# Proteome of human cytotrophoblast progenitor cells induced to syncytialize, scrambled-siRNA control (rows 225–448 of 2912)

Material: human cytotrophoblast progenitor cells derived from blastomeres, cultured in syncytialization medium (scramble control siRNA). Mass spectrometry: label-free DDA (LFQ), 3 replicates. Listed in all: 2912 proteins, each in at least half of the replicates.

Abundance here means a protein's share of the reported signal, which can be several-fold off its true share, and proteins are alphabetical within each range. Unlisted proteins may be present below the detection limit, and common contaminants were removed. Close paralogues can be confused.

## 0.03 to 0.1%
Aladin (AAAS); Alanine--tRNA ligase, cytoplasmic (AARS1); ATP-citrate synthase (ACLY); Alpha-actinin-4 (ACTN4); Actin-related protein 2 (ACTR2); Actin-related protein 3 (ACTR3); Alcohol dehydrogenase class-3 (ADH5); Aldehyde dehydrogenase, mitochondrial (ALDH2); Acidic leucine-rich nuclear phosphoprotein 32 family member A (ANP32A); Acidic leucine-rich nuclear phosphoprotein 32 family member B (ANP32B); Adipocyte plasma membrane-associated protein (APMAP); Actin-related protein 2/3 complex subunit 2 (ARPC2); Asparagine synthetase [glutamine-hydrolyzing] (ASNS); Aspartyl/asparaginyl beta-hydroxylase (ASPH); Atlastin-3 (ATL3); Basigin (BSG); Complement component 1 Q subcomponent-binding protein, mitochondrial (C1QBP); Voltage-dependent calcium channel subunit alpha-2/delta-1 (CACNA2D1).
Calpain-2 catalytic subunit (CAPN2); Calpain small subunit 1 (CAPNS1); F-actin-capping protein subunit alpha-1 (CAPZA1); F-actin-capping protein subunit beta (CAPZB); Caveolae-associated protein 1 (CAVIN1); T-complex protein 1 subunit beta (CCT2); T-complex protein 1 subunit delta (CCT4); T-complex protein 1 subunit epsilon (CCT5); T-complex protein 1 subunit zeta (CCT6A); T-complex protein 1 subunit eta (CCT7); T-complex protein 1 subunit theta (CCT8); CD63 antigen (CD63); Hsp90 co-chaperone Cdc37 (CDC37); Cell division control protein 42 homolog (CDC42); Chloride intracellular channel protein 4 (CLIC4); Calponin-2 (CNN2); Collagen alpha-1(XII) chain (COL12A1); Collagen alpha-1(V) chain (COL5A1).
Collagen alpha-2(VI) chain (COL6A2); Coatomer subunit alpha (COPA); Coatomer subunit beta (COPB1); Coatomer subunit beta' (COPB2); Coronin-1C (CORO1C); Cytochrome c oxidase subunit 4 isoform 1, mitochondrial (COX4I1); Cartilage-associated protein (CRTAP); Citrate synthase, mitochondrial (CS); Cystatin-B (CSTB); Cytochrome b5 type B (CYB5B); NADH-cytochrome b5 reductase 3 (CYB5R3); Dynactin subunit 1 (DCTN1); Dolichyl-diphosphooligosaccharide--protein glycosyltransferase 48 kDa subunit (DDOST); Dipeptidyl peptidase 4 (DPP4); Enoyl-CoA hydratase, mitochondrial (ECHS1); Elongation factor 1-delta (EEF1D); ELMO domain-containing protein 2 (ELMOD2); Echinoderm microtubule-associated protein-like 4 (EML4).
Bifunctional glutamate/proline--tRNA ligase (EPRS1); Endoplasmic reticulum resident protein 29 (ERP29); Endoplasmic reticulum resident protein 44 (ERP44); Electron transfer flavoprotein subunit alpha, mitochondrial (ETFA); Fibrillin-1 (FBN1); Four and a half LIM domains protein 2 (FHL2); Peptidyl-prolyl cis-trans isomerase FKBP1A (FKBP1A); Fibronectin (FN1); Ferritin heavy chain (FTH1); Glutamate dehydrogenase 1, mitochondrial (GLUD1/GLUD2); Guanine nucleotide-binding protein G(i) subunit alpha-2 (GNAI2); Golgin subfamily A member 3 (GOLGA3); Progranulin (GRN); Gelsolin (GSN); Glutathione reductase, mitochondrial (GSR); Glutathione S-transferase Mu 3 (GSTM3); Glutathione S-transferase omega-1 (GSTO1); GTP-binding protein 4 (GTPBP4).
Trifunctional enzyme subunit alpha, mitochondrial (HADHA); Trifunctional enzyme subunit beta, mitochondrial (HADHB); Hexokinase-1 (HK1); HLA class I histocompatibility antigen, A alpha chain (HLA-A); Non-histone chromosomal protein HMG-17 (HMGN2/HMGN3); Heterogeneous nuclear ribonucleoprotein A0 (HNRNPA0); Heterogeneous nuclear ribonucleoprotein L (HNRNPL); Heterogeneous nuclear ribonucleoprotein M (HNRNPM); Heterogeneous nuclear ribonucleoprotein R (HNRNPR); Heat shock 70 kDa protein 1A (HSPA1A/HSPA1B); Heat shock 70 kDa protein 4 (HSPA4); Stress-70 protein, mitochondrial (HSPA9); Hypoxia up-regulated protein 1 (HYOU1); Isocitrate dehydrogenase [NADP] cytoplasmic (IDH1); Insulin-like growth factor 2 mRNA-binding protein 3 (IGF2BP3); Interleukin enhancer-binding factor 2 (ILF2); Interleukin enhancer-binding factor 3 (ILF3); Ras GTPase-activating-like protein IQGAP1 (IQGAP1).
Integrin beta-1 (ITGB1); Inositol 1,4,5-trisphosphate-gated calcium channel ITPR2 (ITPR2); Importin subunit beta-1 (KPNB1); Lysosome-associated membrane glycoprotein 1 (LAMP1); La-related protein 1 (LARP1); Protein ERGIC-53 (LMAN1); Leucine-rich PPR motif-containing protein, mitochondrial (LRPPRC); Leucine-rich repeat-containing protein 59 (LRRC59); Latexin (LXN); Microtubule-associated protein 4 (MAP4); Myristoylated alanine-rich C-kinase substrate (MARCKS); Malate dehydrogenase, cytoplasmic (MDH1); Mesoderm-specific transcript homolog protein (MEST); Glutathione S-transferase 3, mitochondrial (MGST3); Macrophage migration inhibitory factor (MIF); C-type mannose receptor 2 (MRC2); Cytochrome c oxidase subunit 2 (MT-CO2); Major vault protein (MVP).
Myosin regulatory light chain 12B (MYL12B/MYL12A); Nascent polypeptide-associated complex subunit alpha, muscle-specific form (NACA); Nicotinamide phosphoribosyltransferase (NAMPT); Nucleosome assembly protein 1-like 1 (NAP1L1); Diphosphoinositol polyphosphate phosphohydrolase 2 (NUDT4/NUDT4B); Prolyl 3-hydroxylase 1 (P3H1); Polyadenylate-binding protein 1 (PABPC1); Bifunctional phosphoribosylaminoimidazole carboxylase/phosphoribosylaminoimidazole succinocarboxamide synthetase (PAICS); Parkinson disease protein 7 (PARK7); Poly(rC)-binding protein 2 (PCBP2); Platelet-derived growth factor receptor beta (PDGFRB); PDZ and LIM domain protein 1 (PDLIM1); Phosphatidylethanolamine-binding protein 1 (PEBP1); ATP-dependent 6-phosphofructokinase, liver type (PFKL); Profilin-2 (PFN2); 6-phosphogluconate dehydrogenase, decarboxylating (PGD); Prohibitin-2 (PHB2); 5'-3' exonuclease PLD3 (PLD3).
Perilipin-3 (PLIN3); Procollagen-lysine,2-oxoglutarate 5-dioxygenase 1 (PLOD1); Procollagen-lysine,2-oxoglutarate 5-dioxygenase 2 (PLOD2); Inorganic pyrophosphatase (PPA1); Serine/threonine-protein phosphatase PP1-beta catalytic subunit (PPP1CB); Serine/threonine-protein phosphatase 2A 65 kDa regulatory subunit A alpha isoform (PPP2R1A); Proteasome subunit alpha type-1 (PSMA1); Proteasome subunit alpha type-2 (PSMA2); Proteasome subunit alpha type-4 (PSMA4); Proteasome subunit alpha type-5 (PSMA5); Proteasome subunit alpha type-6 (PSMA6); Proteasome subunit alpha type-7 (PSMA7); Proteasome subunit beta type-1 (PSMB1); Proteasome subunit beta type-6 (PSMB6); 26S proteasome regulatory subunit 6B (PSMC4); Proteasome activator complex subunit 1 (PSME1); Prostaglandin E synthase 3 (PTGES3); Prostacyclin synthase (PTGIS).
Glycogen phosphorylase, liver form (PYGL); Ras-related C3 botulinum toxin substrate 1 (RAC1/RAC2/RAC3); Mitochondrial Rho GTPase 1 (RHOT1); Ribonuclease inhibitor (RNH1); Large ribosomal subunit protein uL16 (RPL10); Large ribosomal subunit protein eL13 (RPL13); Large ribosomal subunit protein eL14 (RPL14); Large ribosomal subunit protein uL22 (RPL17); Large ribosomal subunit protein eL19 (RPL19); Large ribosomal subunit protein uL23 (RPL23A); Large ribosomal subunit protein eL24 (RPL24); Large ribosomal subunit protein eL28 (RPL28); Large ribosomal subunit protein eL29 (RPL29); Large ribosomal subunit protein eL31 (RPL31); Large ribosomal subunit protein eL32 (RPL32); Large ribosomal subunit protein eL34 (RPL34); Large ribosomal subunit protein uL29 (RPL35); Large ribosomal subunit protein eL33 (RPL35A).
Large ribosomal subunit protein eL36 (RPL36); Large ribosomal subunit protein uL2 (RPL8); Large ribosomal subunit protein uL6 (RPL9); Large ribosomal subunit protein P2 (RPLP2); Dolichyl-diphosphooligosaccharide--protein glycosyltransferase subunit 1 (RPN1); Dolichyl-diphosphooligosaccharide--protein glycosyltransferase subunit 2 (RPN2); Small ribosomal subunit protein uS17 (RPS11); Small ribosomal subunit protein uS15 (RPS13); Small ribosomal subunit protein uS13 (RPS18); Small ribosomal subunit protein eS19 (RPS19); Small ribosomal subunit protein uS12 (RPS23); Small ribosomal subunit protein eS24 (RPS24); Small ribosomal subunit protein eS26 (RPS26/RPS26P11); Small ribosomal subunit protein eS27 (RPS27); Small ribosomal subunit protein uS7 (RPS5); Ribosome-binding protein 1 (RRBP1); Reticulon-3 (RTN3); Protein S100-A10 (S100A10).
Sterol carrier protein 2 (SCP2); Protein SEC13 homolog (SEC13); Protein transport protein Sec23A (SEC23A); Protein transport protein Sec31A (SEC31A); Septin-11 (SEPTIN11); Septin-7 (SEPTIN7); Septin-9 (SEPTIN9); SERPINE1 mRNA-binding protein 1 (SERBP1); Protein SET (SET); Serine hydroxymethyltransferase, mitochondrial (SHMT2); ADP/ATP translocase 2 (SLC25A5); Staphylococcal nuclease domain-containing protein 1 (SND1); Superoxide dismutase [Cu-Zn] (SOD1); SPARC (SPARC); Translocon-associated protein subunit alpha (SSR1); Translocon-associated protein subunit delta (SSR4); Hsc70-interacting protein (ST13/ST13P5/ST13P4); Stomatin (STOM).
Activated RNA polymerase II transcriptional coactivator p15 (SUB1); Heterogeneous nuclear ribonucleoprotein Q (SYNCRIP); Transgelin-2 (TAGLN2); Transaldolase (TALDO1); Threonine--tRNA ligase 1, cytoplasmic (TARS1); Talin-1 (TLN1); Transmembrane emp24 domain-containing protein 2 (TMED2); Transmembrane emp24 domain-containing protein 9 (TMED9); Thiol S-methyltransferase TMT1A (TMT1A); Tropomyosin alpha-1 chain (TPM1); Transcription intermediary factor 1-beta (TRIM28); Tubulin beta-3 chain (TUBB3); Elongation factor Tu, mitochondrial (TUFM); Thioredoxin reductase 1, cytoplasmic (TXNRD1); Ubiquitin-conjugating enzyme E2 L3 (UBE2L3); UDP-glucose 6-dehydrogenase (UGDH); Synaptic vesicle membrane protein VAT-1 homolog (VAT1); Transitional endoplasmic reticulum ATPase (VCP).
Vitamin K epoxide reductase complex subunit 1 (VKORC1); Vacuolar protein sorting-associated protein 4B (VPS4B); WD repeat-containing protein 1 (WDR1); Exportin-1 (XPO1); X-ray repair cross-complementing protein 5 (XRCC5); X-ray repair cross-complementing protein 6 (XRCC6); 14-3-3 protein epsilon (YWHAE); 14-3-3 protein zeta/delta (YWHAZ).